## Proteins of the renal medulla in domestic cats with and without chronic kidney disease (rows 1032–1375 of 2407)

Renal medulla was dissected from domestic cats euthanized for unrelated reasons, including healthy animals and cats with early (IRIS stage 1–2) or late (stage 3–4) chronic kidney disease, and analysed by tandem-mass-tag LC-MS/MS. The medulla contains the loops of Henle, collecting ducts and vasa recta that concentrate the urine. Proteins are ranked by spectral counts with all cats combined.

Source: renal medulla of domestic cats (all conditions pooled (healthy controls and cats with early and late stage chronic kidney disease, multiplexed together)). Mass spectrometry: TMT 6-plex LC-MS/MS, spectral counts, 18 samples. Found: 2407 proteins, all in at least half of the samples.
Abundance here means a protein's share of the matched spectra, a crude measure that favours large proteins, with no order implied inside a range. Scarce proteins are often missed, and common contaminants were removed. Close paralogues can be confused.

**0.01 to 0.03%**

| gene name | accession | protein |
| --- | --- | --- |
| A0A291NH70 | A0A291NH70 | IgG lambda chain constant region |
| A0A291NHE9 | A0A291NHE9 | IgG constant region |
| A0ABI7VQX8 | A0ABI7VQX8 | 60S ribosomal protein L13 |
| A0ABI7W1D8 | A0ABI7W1D8 | Metallothionein |
| A0ABI7W790 | A0ABI7W790 | Fatty acid binding protein 5 |
| A0ABI7WC10 | A0ABI7WC10 | Actin-related protein 2/3 complex subunit |
| A0ABI7WUE7 | A0ABI7WUE7 | Cytochrome c oxidase subunit |
| A0ABI7WZ43 | A0ABI7WZ43 | Metaxin-1 |
| A0ABI7X151 | A0ABI7X151 | Ig-like domain-containing protein |
| A0ABI7XVY1 | A0ABI7XVY1 | NADH dehydrogenase [ubiquinone] 1 beta subcomplex subunit 5, mitochondrial |
| A0ABI7Y279 | A0ABI7Y279 | Cytochrome c oxidase subunit 6C |
| A0ABI7YDQ4 | A0ABI7YDQ4 | EF-hand domain family member D1 |
| A0ABI7YTM7 | A0ABI7YTM7 | Glutathione-disulfide reductase |
| A0ABI7Z3T4 | A0ABI7Z3T4 | 26S proteasome non-ATPase regulatory subunit 9 |
| A0ABI7ZC45 | A0ABI7ZC45 | CENP-V/GFA domain-containing protein |
| A0ABI7ZF33 | A0ABI7ZF33 | Protein S100-A10 |
| A0ABI7ZFL7 | A0ABI7ZFL7 | Dolichol-phosphate mannosyltransferase subunit 1 |
| A0ABI7ZLC8 | A0ABI7ZLC8 | Sushi domain-containing protein |
| A0ABI7ZTK3 | A0ABI7ZTK3 | DENN domain containing 6A |
| A0ABI7ZZK2 | A0ABI7ZZK2 | Vinculin |
| A0ABI8A8H2 | A0ABI8A8H2 | Cytochrome b-c1 complex subunit 6 |
| A0ABI8ABG1 | A0ABI8ABG1 | Small ribosomal subunit protein eS10 |
| A0ABI8ADZ2 | A0ABI8ADZ2 | Ribosomal protein L23/L25 N-terminal domain-containing protein |
| A0ABI8AF47 | A0ABI8AF47 | Ig-like domain-containing protein |
| ABHD5 | A0ABI7VPQ4 | EF-hand domain-containing protein |
| ABRACL | A0ABI7X2B7 | Costars family protein ABRACL |
| ACE | A0ABI7Z7Y4 | Angiotensin-converting enzyme |
| ACOT9 | A0ABI7VY20 | HotDog ACOT-type domain-containing protein |
| ACSL4 | A0ABI7XE63 | long-chain-fatty-acid--CoA ligase |
| ACTR1A | A0ABI7XAL7 | Actin related protein 1A |
| ADA | A0ABI7YGA6 | adenosine deaminase |
| ADAM10 | A0ABI7YMQ8 | Disintegrin and metalloproteinase domain-containing protein 10 |
| ADIRF | A0ABI7WPW1 | Adipogenesis regulatory factor |
| ADSL | A0ABI8ADP7 | Adenylosuccinate lyase |
| AEBP1 | A0ABI7XDB0 | AE binding protein 1 |
| AGK | A0ABI7YVQ5 | Acylglycerol kinase, mitochondrial |
| AK6 | A0ABI7X8W1 | Joining chain of multimeric IgA and IgM |
| ALAD | A0ABI7XYL0 | Delta-aminolevulinic acid dehydratase |
| ALDH18A1 | A0ABI7WVH9 | Delta-1-pyrroline-5-carboxylate synthase |
| ANP32E | A0ABI8ABQ6 | Acidic leucine-rich nuclear phosphoprotein 32 family member |
| AOC1 | A0ABI7XRB1 | Amine oxidase |
| AP1G1 | A0ABI7WC05 | AP-1 complex subunit gamma |
| APOA2 | A0ABI7XX38 | Apolipoprotein A-II |
| APOC1 | P0DM82 | Apolipoprotein C-I |
| APOC3 | A0ABI7YC48 | Apolipoprotein C-III |
| AQP1 | A0ABI7XLC5 | Aquaporin-1 |
| ARF6 | A0ABI7WJL8 | ADP-ribosylation factor 6 |
| ASPN | A0ABI7X2L0 | Asporin |
| ATAD3A | A0ABI7YH97 | AAA+ ATPase domain-containing protein |
| ATP2B1 | A0ABI7X7K9 | Calcium-transporting ATPase |
| ATP2B3 | A0ABI7VRQ7 | Calcium-transporting ATPase |
| ATP5MG | A0ABI8A946 | ATP synthase subunit g, mitochondrial |
| ATP6V0A1 | A0ABI7X4V1 | V-type proton ATPase subunit a |
| ATP6V1B1 | A0ABI7XNK7 | Vacuolar proton pump subunit B |
| AZGP1 | A0ABI7WDX1 | Ig-like domain-containing protein |
| BCL2L13 | A0ABI7YY40 | Bcl-2 Bcl-2 homology region 1-3 domain-containing protein |
| BIN1 | A0ABI7YY02 | Bridging integrator 1 |
| C11orf58 | A0ABI7XL62 | Small acidic protein |
| C9orf64 | A0ABI7WK26 | Queuosine 5'-phosphate N-glycosylase/hydrolase |
| CA12 | A0ABI7ZJ38 | Carbonic anhydrase |
| CA4 | A0ABI7XS31 | Carbonic anhydrase |
| CARKD | A0ABI7WH67 | ATP-dependent (S)-NAD(P)H-hydrate dehydratase |
| CAV1 | A0M8S7 | Caveolin-1 |
| CCDC51 | A0ABI8ALV5 | Coiled-coil domain containing 51 |
| CDC37 | A0ABI8AJE7 | Hsp90 co-chaperone Cdc37 |
| CDH13 | A0ABI7WFR5 | Cadherin-13 |
| CDK5RAP3 | A0ABI8AJ81 | CDK5 regulatory subunit associated protein 3 |
| CDV3 | A0ABI8A2U5 | CDV3 homolog |
| CGNL1 | A0ABI7Y6B5 | Myosin tail domain-containing protein |
| CLPB | A0ABI7YJZ8 | Caseinolytic mitochondrial matrix peptidase chaperone subunit B |
| CLPP | A0ABI8ASE6 | ATP-dependent Clp protease proteolytic subunit |
| CMPK1 | A0ABI7ZKT1 | UMP-CMP kinase |
| CNDP1 | A0ABI7X553 | Peptidase M20 dimerisation domain-containing protein |
| CNPY3 | A0ABI8AFZ5 | Protein canopy homolog 3 |
| COASY | A0ABI7X255 | BHLH domain-containing protein |
| COL4A2 | A0ABI7WGK8 | Collagen IV NC1 domain-containing protein |
| COL6A6 | A0ABI7ZNB0 | VWFA domain-containing protein |
| COPS2 | A0ABI7YCT4 | COP9 signalosome complex subunit 2 |
| COQ5 | A0ABI8A2C8 | 2-methoxy-6-polyprenyl-1,4-benzoquinol methylase, mitochondrial |
| COQ9 | A0ABI7VW78 | Ubiquinone biosynthesis protein |
| CORO1A | A0ABI7ZW73 | Coronin |
| COX7A2L | A0ABI7Z372 | BTB domain-containing protein |
| CPN2 | A0ABI7ZCT4 | Carboxypeptidase N subunit 2 |
| CRABP1 | A0ABI7YFG4 | Cellular retinoic acid binding protein 1 |
| CRIP2 | A0ABI7X408 | Cysteine-rich protein 2 |
| CRK | A0ABI8AMH7 | Adapter molecule crk |
| CTSZ | A0ABI7WAP7 | cathepsin X |
| CYB5A | A0ABI7X656 | Cytochrome b5 heme-binding domain-containing protein |
| DDAH2 | A0ABI7Y225 | DDAH family member 2, ADMA-independent |
| DERA | A0ABI7Z4I7 | deoxyribose-phosphate aldolase |
| DNAJA2 | A0ABI7W6J3 | DnaJ heat shock protein family (Hsp40) member A2 |
| DNAJA3 | A0ABI7WH61 | DnaJ heat shock protein family (Hsp40) member A3 |
| DNAJC11 | A0ABI8A345 | J domain-containing protein |
| DYNC1LI1 | A0ABI7WZB2 | Dynein light intermediate chain |
| ECHDC1 | A0ABI7XGP5 | Ethylmalonyl-CoA decarboxylase |
| EIF1AY | A0ABI7VX83 | Eukaryotic translation initiation factor 4C |
| EIF2S3 | A0ABI7Y8D6 | protein-synthesizing GTPase |
| EIF3I | A0ABI8ALP4 | Eukaryotic translation initiation factor 3 subunit I |
| EIF3L | A0ABI8A5A2 | Eukaryotic translation initiation factor 3 subunit L |
| EIF4E | A0ABI8A062 | Eukaryotic translation initiation factor 4E |
| ELAVL1 | A0ABI8AG74 | ELAV-like protein |
| EML2 | A0ABI8AKQ9 | EMAP like 2 |
| ENPP3 | A0ABI7XG65 | Ectonucleotide pyrophosphatase/phosphodiesterase family member 3 |
| ERGIC1 | A0ABI7YZG3 | Endoplasmic reticulum-Golgi intermediate compartment protein |
| ERH | A0ABI7XQ66 | Enhancer of rudimentary homolog |
| ERP44 | A0ABI7X669 | Endoplasmic reticulum protein 44 |
| ESYT2 | A0ABI7VRF6 | Extended synaptotagmin 2 |
| EWSR1 | A0ABI8AGJ4 | EWS RNA binding protein 1 |
| F10 | A0ABI7Y8P5 | Coagulation factor X |
| FAHD1 | A0ABI7WB50 | Oxaloacetate tautomerase FAHD1, mitochondrial |
| FAM114A2 | A0ABI7X1I5 | Family with sequence similarity 114 member A2 |
| FAM120A | A0ABI7WZ86 | Family with sequence similarity 120A |
| FBN1 | A0ABI7XLN5 | Fibrillin 1 |
| FCSK | A0ABI7WAI7 | Fucose kinase |
| FKBP2 | A0ABI8ANC4 | peptidylprolyl isomerase |
| FLAI-H | A0A516V183 | MHC class I antigen |
| FLOT1 | A0ABI8A189 | Flotillin |
| FLOT2 | A0ABI8AMH0 | Flotillin |
| GALK1 | A0ABI8ADP9 | Galactokinase 1 |
| GFM1 | A0ABI7WXX5 | Elongation factor G, mitochondrial |
| GIPC2 | A0ABI7XIZ9 | PDZ domain-containing protein |
| GLA | A0ABI7Y955 | Alpha-galactosidase |
| GLTP | A0ABI7Y583 | Glycolipid transfer protein |
| GMPR2 | A0ABI8A1I7 | GMP reductase |
| GNAQ | A0ABI7XRG4 | Guanine nucleotide-binding protein subunit alpha |
| GNPDA2 | A0ABI7XUG9 | Glucosamine-6-phosphate isomerase |
| GOLPH3L | A0ABI7ZUS8 | Golgi phosphoprotein 3 |
| GPNMB | A0ABI7XZD3 | PKD domain-containing protein |
| GPRC5C | A0ABI8AC25 | G-protein coupled receptors family 3 profile domain-containing protein |
| GRPEL1 | A0ABI7ZW97 | GrpE protein homolog |
| H1-0 | A0ABI8A3L6 | Histone H1.0 |
| H1-4 | A0ABI7XXE7 | H15 domain-containing protein |
| H2BC18 | A0ABI8A8Y9 | Histone H2B |
| H6PD | A0ABI8AH70 | Hexose-6-phosphate dehydrogenase/glucose 1-dehydrogenase |
| HCLS1 | A0ABI7YSE6 | SH3 domain-containing protein |
| HDHD2 | A0ABI7XPW8 | Haloacid dehalogenase-like hydrolase domain-containing protein 2 |
| HGS | A0ABI7ZP91 | Hepatocyte growth factor-regulated tyrosine kinase substrate |
| HNRNPAB | A0ABI7ZGV0 | RRM domain-containing protein |
| HPCAL1 | A0ABI7X9A2 | Hippocalcin-like protein 1 |
| HPRT1 | A0ABI7ZXS3 | Hypoxanthine phosphoribosyltransferase |
| HSD17B11 | A0ABI7YRL8 | Estradiol 17-beta-dehydrogenase 11 |
| HSPB6 | A0ABI7X2P6 | SHSP domain-containing protein |
| HUWE1 | A0ABI7WBH8 | HECT-type E3 ubiquitin transferase |
| IBA57 | A0ABI7ZZ04 | CAF17 C-terminal domain-containing protein |
| ICAM1 | A0ABI7Z913 | Intercellular adhesion molecule 1 |
| IFI30 | A0ABI8AEH2 | Gamma-interferon-inducible lysosomal thiol reductase |
| IPO7 | A0ABI7Y290 | Importin N-terminal domain-containing protein |
| ISCU | A0ABI8A817 | NIF system FeS cluster assembly NifU N-terminal domain-containing protein |
| ISG15 | B3IX46 | Ubiquitin-like protein ISG15 |
| IST1 | A0ABI7WBL2 | IST1 homolog |
| KANK2 | A0ABI7YVR2 | KN motif and ankyrin repeat domain-containing protein 2 |
| KRT19 | A0ABI7Z384 | IF rod domain-containing protein |
| KYAT1 | A0ABI8AII4 | Aminotransferase class I/classII large domain-containing protein |
| L2HGDH | A0ABI7WK43 | L-2-hydroxyglutarate dehydrogenase, mitochondrial |
| LAMB1 | A0ABI7X5Y1 | Laminin subunit beta 1 |
| LAMP1 | A0ABI8A9Y9 | Lysosome-associated membrane glycoprotein 1 |
| LMO7 | A0ABI7W017 | LIM domain 7 |
| LOC101088902 | A0ABI7ZWZ8 | Sulfotransferase |
| LOC101092708 | A0ABI7Z9L7 | 60S ribosomal protein L21 |
| LOC101093982 | A0ABI7WHQ9 | Coronin |
| LOC102899273 | A0ABI7W8L8 | Sushi domain-containing protein |
| LOC105260418 | A0ABI8ALQ7 | Large ribosomal subunit protein eL33 |
| LOC109496317 | A0ABI7VUI2 | Lipocalin/cytosolic fatty-acid binding domain-containing protein |
| LYPLA2 | A0ABI7XYJ4 | Armadillo repeat-containing domain-containing protein |
| LZIC | A0ABI8A655 | Beta-catenin-interacting ICAT domain-containing protein |
| MACF1 | A0ABI8AGN4 | Microtubule actin crosslinking factor 1 |
| MACROD1 | A0ABI8AKX7 | Macro domain-containing protein |
| MAP2 | A0ABI7YUH5 | Microtubule-associated protein |
| MAPK3 | A0ABI7ZVT5 | Mitogen-activated protein kinase |
| MATN2 | A0ABI7ZMB3 | VWFA domain-containing protein |
| MCAM | A0ABI7YS27 | Melanoma cell adhesion molecule |
| MECP2 | A0ABI7VSL7 | Methyl-CpG-binding protein 2 |
| MESD | A0ABI7ZV12 | LRP chaperone MESD |
| MLEC | A0ABI7YKU8 | Malectin domain-containing protein |
| MMAB | A0ABI8AGD9 | Cobalamin adenosyltransferase-like domain-containing protein |
| MMP23B | A0ABI7YDC0 | PNPLA domain-containing protein |
| MSRA | A0ABI7ZIB7 | peptide-methionine (S)-S-oxide reductase |
| NAGA | A0ABI7ZHI5 | Alpha-galactosidase |
| NAP1L4 | A0ABI7W9H2 | Nucleosome assembly protein 1 like 4 |
| NARS1 | A0ABI7YM19 | Asparagine--tRNA ligase, cytoplasmic |
| NCLN | A0ABI8ARF0 | Nicalin |
| NDRG2 | A0ABI7Y0K3 | NDRG family member 2 |
| NDUFS7 | A0ABI8A0B3 | NADH dehydrogenase [ubiquinone] iron-sulfur protein 7, mitochondrial |
| NDUFV3 | A0ABI7ZLT0 | NADH dehydrogenase [ubiquinone] flavoprotein 3, mitochondrial |
| NID1 | A0ABI7YTU5 | Nidogen 1 |
| NMRK1 | A0ABI7YWV1 | Complex I-ASHI |
| NNMT | A0ABI7ZDY4 | Nicotinamide N-methyltransferase |
| NT5C2 | A0ABI7W0A3 | Cytosolic purine 5'-nucleotidase |
| NUCB2 | A0ABI7XS89 | EF-hand domain-containing protein |
| NUDT19 | A0ABI7W7I0 | Acyl-coenzyme A diphosphatase NUDT19 |
| NUDT5 | A0ABI7Z1V7 | Nudix hydrolase domain-containing protein |
| OCIAD1 | A0ABI7W5U7 | OCIA domain-containing protein 1 |
| OLA1 | A0ABI7WIV4 | Obg-like ATPase 1 |
| OLFML1 | A0ABI7ZG61 | Olfactomedin-like domain-containing protein |
| OPTN | A0ABI7XJT6 | Optineurin |
| OSTF1 | A0ABI7YNR4 | Osteoclast stimulating factor 1 |
| OXSR1 | A0ABI7WPD7 | Serine/threonine-protein kinase OSR1 |
| PA2G4 | A0ABI7ZN17 | Peptidase M24 domain-containing protein |
| PABPC4 | A0ABI8AHM2 | Polyadenylate-binding protein |
| PAFAH1B2 | A0ABI8AD62 | Platelet-activating factor acetylhydrolase IB subunit alpha2 |
| PAPSS1 | A0ABI7ZHP6 | Uncharacterized protein |
| PARVA | A0ABI7XCZ2 | Parvin alpha |
| PDCD4 | A0ABI7W1L7 | Programmed cell death protein 4 |
| PDCD5 | A0ABI7W7V1 | Programmed cell death 5 |
| PDHX | A0ABI7YLK9 | Dihydrolipoamide acetyltransferase component of pyruvate dehydrogenase complex |
| PDPR | A0ABI7W0Z3 | Rhodanese domain-containing protein |
| PEA15 | A0ABI7WXR1 | Astrocytic phosphoprotein PEA-15 |
| PGAM2 | A0ABI7X650 | Phosphoglycerate mutase |
| PGRMC2 | A0ABI7XCH6 | Cytochrome b5 heme-binding domain-containing protein |
| PITPNA | A0ABI8ALP5 | Phosphatidylinositol transfer protein alpha isoform |
| PITPNB | A0ABI8AA71 | Phosphatidylinositol transfer protein beta isoform |
| PLIN2 | A0ABI7YFT5 | Perilipin |
| PLPBP | A0ABI7ZY91 | Pyridoxal phosphate homeostasis protein |
| PNPO | A0ABI8AJ43 | pyridoxal 5'-phosphate synthase |
| PPIB | A0ABI8A4M7 | Peptidyl-prolyl cis-trans isomerase |
| PPT1 | A0ABI8AIZ6 | Palmitoyl-protein thioesterase 1 |
| PREP | A0ABI7VX42 | Prolyl endopeptidase |
| PRKAR1A | A0ABI7X0D1 | cAMP-dependent protein kinase type I-alpha regulatory subunit |
| PRKAR2B | A0ABI7XAI9 | Cyclic nucleotide-binding domain-containing protein |
| PROM2 | A0ABI7XZV1 | Prominin 2 |
| PROS1 | A0ABI7XN73 | Vitamin K-dependent protein S |
| PRPSAP1 | A0ABI7Y9D8 | Phosphoribosyl pyrophosphate synthetase associated protein 1 |
| PSMA2 | A0ABI7XCI5 | Proteasome subunit alpha type |
| PSMA3 | A0A337SD26 | Proteasome subunit alpha type |
| PSMA4 | A0ABI7XE94 | Proteasome subunit alpha type |
| PSMA5 | A0ABI7ZSV0 | Proteasome subunit alpha type |
| PSMA7 | A0ABI7WH12 | Proteasome subunit alpha type |
| PSMB5 | A0ABI7XV33 | Proteasome subunit beta |
| PSMD14 | A0ABI7Y6G0 | MPN domain-containing protein |
| PSMD8 | A0ABI8AHL7 | 26S proteasome non-ATPase regulatory subunit 8 |
| PSPC1 | A0ABI7ZLU1 | Paraspeckle component 1 |
| PTGES2 | A0ABI7YMH3 | Prostaglandin E synthase 2 |
| PTK7 | A0ABI8AJ83 | Protein tyrosine kinase 7 (inactive) |
| PTPN11 | A0ABI7YC72 | Tyrosine-protein phosphatase non-receptor type |
| PUF60 | A0ABI7VSR7 | Poly(U)-binding-splicing factor PUF60 |
| PURB | A0ABI7XAG7 | Purine rich element binding protein B |
| PYCR3 | A0ABI7VU80 | Pyrroline-5-carboxylate reductase |
| PYROXD2 | A0ABI7YAR8 | Pyridine nucleotide-disulfide oxidoreductase domain-containing protein 2 |
| QDPR | A0ABI7Z0V0 | Dihydropteridine reductase |
| RAB10 | A0ABI7XND0 | small monomeric GTPase |
| RAB21 | A0ABI7ZDG1 | protein-serine/threonine phosphatase |
| RAB5A | A0ABI7X7R5 | RAB5A, member RAS oncogene family |
| RAB8A | A0ABI7YTK1 | small monomeric GTPase |
| RAD23A | A0ABI8ARV7 | UV excision repair protein RAD23 |
| RANBP1 | A0ABI7Z8W5 | RanBD1 domain-containing protein |
| RBBP9 | A0ABI7VWF2 | RB binding protein 9, serine hydrolase |
| RBM47 | A0ABI7YPA3 | RNA-binding protein 47 |
| RDH16 | A0ABI7Y505 | Retinol dehydrogenase 16 |
| RENBP | A0ABI7VT83 | N-acylglucosamine 2-epimerase |
| RFTN1 | A0ABI7YLI6 | Raftlin, lipid raft linker 1 |
| RHOG | A0ABI7ZSG2 | Ras homolog family member G |
| RPA1 | A0ABI8AJ31 | Replication protein A subunit |
| RPL17 | Q5XTY7 | Large ribosomal subunit protein uL22 |
| RPL18 | Q0QEV8 | Ribosomal protein L18 |
| RPL22 | A0ABI8AE62 | Large ribosomal subunit protein eL22 |
| RPL24 | Q66WF5 | Large ribosomal subunit protein eL24 |
| RPL27 | A0ABI7WPE6 | 60S ribosomal protein L27 |
| RPL28 | A0ABI7YMG0 | Large ribosomal subunit protein eL28 |
| RPL30 | A0ABI7ZKL1 | Large ribosomal subunit protein eL30 |
| RPL32 | A0ABI7X602 | 60S ribosomal protein L32 |
| RPS13 | A0ABI7XQW3 | Small ribosomal subunit protein uS15 |
| RPS14 | A0ABI7YH48 | Ribosomal protein S14 |
| RPS23 | A0ABI7Z9Q5 | Small ribosomal subunit protein uS12 |
| RPS4X | P62705 | Small ribosomal subunit protein eS4 |
| RPS6 | A0ABI7YLR6 | Small ribosomal subunit protein eS6 |
| RUVBL2 | A0ABI7YDC1 | RuvB-like helicase |
| S100A3 | A0ABI7ZYV1 | Saposin B-type domain-containing protein |
| S100A6 | A0ABI7WQN5 | Protein S100 |
| SAE1 | A0ABI8AEC6 | SUMO-activating enzyme subunit 1 |
| SAR1A | A0ABI7YVS7 | small monomeric GTPase |
| SAR1B | A0ABI7ZJK9 | small monomeric GTPase |
| SART3 | A0ABI8A6E9 | RRM domain-containing protein |
| SCAMP1 | A0ABI7Y9M7 | Secretory carrier-associated membrane protein |
| SCFD1 | A0ABI7YZY4 | Sec1 family domain containing 1 |
| SDC4 | A0ABI8A6R7 | Syndecan/Neurexin domain-containing protein |
| SDR39U1 | A0ABI7Y9Z7 | Short chain dehydrogenase/reductase family 39U member 1 |
| SEC24C | A0ABI7ZV11 | SEC24 homolog C, COPII coat complex component |
| SEC61A1 | A0ABI7WS95 | Translocon Sec61/SecY plug domain-containing protein |
| SEPTIN8 | A0ABI7ZP90 | Septin-type G domain-containing protein |
| SERPINB10 | A0ABI7X796 | Serpin B10 |
| SERPINB9 | A0ABI7XTT4 | Serpin domain-containing protein |
| SET | A0ABI8AGM5 | SET nuclear proto-oncogene |
| SF1 | A0ABI8AQ22 | Splicing factor 1 |
| SFXN3 | A0ABI7WZG2 | Sidoreflexin |
| SGTA | M3WN94 | Small glutamine-rich tetratricopeptide repeat-containing protein alpha |
| SH3BGRL | A0ABI7VRT6 | SH3 domain-binding glutamic acid-rich-like protein 1 |
| SH3GLB1 | A0ABI7YU88 | Endophilin-B1 |
| SKP1 | A0ABI7Z9Y1 | S-phase kinase-associated protein 1 |
| SLC3A1 | A0ABI7XXP2 | Glycosyl hydrolase family 13 catalytic domain-containing protein |
| SLC5A12 | A0ABI7XJU8 | Solute carrier family 5 member 12 |
| SLC5A2 | A0ABI7Y3G9 | Solute carrier family 5 member 2 |
| SMC3 | A0ABI7W0R9 | Structural maintenance of chromosomes protein |
| SNRPA1 | A0ABI7WF99 | U2A'/phosphoprotein 32 family A C-terminal domain-containing protein |
| SNRPD3 | A0ABI7Z3C8 | Small nuclear ribonucleoprotein Sm D3 |
| SNTB2 | A0ABI7WBV6 | Syntrophin beta 2 |
| SNU13 | A0ABI7ZC32 | NHP2-like protein 1 |
| SNX12 | A0ABI7WV40 | PX domain-containing protein |
| SNX9 | A0ABI7XMS9 | Sorting nexin |
| SPP1 | A0ABI7YLQ3 | Secreted phosphoprotein 1 |
| SPTB | A0ABI8ABE0 | Spectrin beta chain |
| SPTBN2 | A0ABI8ASC8 | Spectrin beta chain |
| SRPRB | A0ABI7XYM7 | Signal recognition particle receptor subunit beta |
| SRSF1 | A0ABI7ZQ09 | RRM domain-containing protein |
| STK24 | A0ABI7YMS3 | non-specific serine/threonine protein kinase |
| STT3A | A0ABI7XW83 | Dolichyl-diphosphooligosaccharide--protein glycosyltransferase subunit STT3A |
| SUGCT | A0ABI7XEL0 | Succinyl-CoA:glutarate-CoA transferase |
| SUSD2 | A0ABI7ZJR8 | Sushi domain containing 2 |
| SWAP70 | A0ABI7Y772 | PH domain-containing protein |
| SYNE2 | A0ABI7ZTI8 | Spectrin repeat containing nuclear envelope protein 2 |
| SYPL1 | A0ABI7XC66 | Synaptophysin like 1 |
| TARDBP | A0ABI8AKF2 | TAR DNA-binding protein 43 |
| TBCA | A0ABI7YUD5 | Tubulin-specific chaperone A |
| TCEB1 | F8V3I9 | Elongin-C |
| TFAM | A0ABI7ZCS7 | Transcription factor A, mitochondrial |
| TJP2 | A0ABI7ZKL8 | Tight junction protein 2 |
| TMED7 | A0ABI7Y1Z9 | GOLD domain-containing protein |
| TMED9 | A0ABI7ZJ29 | GOLD domain-containing protein |
| TMEM65 | A0ABI7YIX9 | Transmembrane protein 65 |
| TMPO | A0ABI7Z603 | Thymopoietin |
| TMX1 | A0ABI7WIG3 | Thioredoxin domain-containing protein |
| TRAPPC3 | A0ABI7YB05 | Trafficking protein particle complex subunit |
| TSFM | A0ABI7X906 | Elongation factor Ts, mitochondrial |
| TSG101 | A0ABI7YGP3 | UEV domain-containing protein |
| TTR | M3WEV9 | Transthyretin |
| TUBA4A | A0ABI8A487 | Tubulin alpha chain |
| TUBA5 | A0ABI7XHG5 | Tubulin alpha chain |
| TUBB2B | A0ABI7ZNS7 | Tubulin beta chain |
| TUBB6 | A0ABI7W9I9 | Tubulin beta chain |
| TXNL1 | A0ABI7YDP3 | PITH domain-containing protein |
| UAP1L1 | A0ABI7Z7D8 | UDP-N-acetylglucosamine pyrophosphorylase 1 like 1 |
| UBA3 | A0ABI7W578 | NEDD8-activating enzyme E1 catalytic subunit |
| UBAP2L | A0ABI7Z7F6 | UBA domain-containing protein |
| UBR4 | A0ABI7ZK53 | UBR-type domain-containing protein |
| UGDH | A0ABI7YGM7 | UDP-glucose 6-dehydrogenase |
| UGT3A2 | A0ABI7Y1P7 | glucuronosyltransferase |
| UQCRB | A0ABI7YQP3 | Cytochrome b-c1 complex subunit 7 |
| UQCRQ | A0ABI7XWJ0 | Cytochrome b-c1 complex subunit 8 |
| VASP | A0ABI8AJN7 | WH1 domain-containing protein |
| VCAM1 | A0ABI7Z2Z2 | Ig-like domain-containing protein |
| VNN1 | A0ABI7XC02 | Pantetheinase |
| VWA5A | A0ABI7Z450 | von Willebrand factor A domain containing 5A |
| WASF2 | A0ABI8ANI2 | Wiskott-Aldrich syndrome protein family member |
| YBX1 | A0ABI8AGC3 | Y-box binding protein 1 |
| ZADH2 | A0ABI7X6B2 | Enoyl reductase (ER) domain-containing protein |